## DKEY-226M8.1 – Novel protein (Zgc:103692) in Danio rerio

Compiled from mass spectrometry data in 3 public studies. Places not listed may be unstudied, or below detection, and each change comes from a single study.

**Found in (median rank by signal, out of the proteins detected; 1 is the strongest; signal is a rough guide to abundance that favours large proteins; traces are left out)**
* PAC2 cells [rank 1800 of 6400 (1 study)]
* embryo [rank 3400 of 7700 (1 study)]
* larval trunk [rank 3600 of 5700 (1 study)]